## Mesocricetus auratus threonine--tRNA ligase (Tars2)

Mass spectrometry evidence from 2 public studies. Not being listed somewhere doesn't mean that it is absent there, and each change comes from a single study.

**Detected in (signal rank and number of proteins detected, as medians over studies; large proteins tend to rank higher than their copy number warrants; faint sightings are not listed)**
inferior colliculus | no. 2500 of 5000 (1 study)
BHK-21 cells | no. 3400 of 7000 (1 study)

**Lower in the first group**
hamster BHK-21 fibroblast cells; 4 °C cold exposure vs 37 °C: 1.4x (n=4)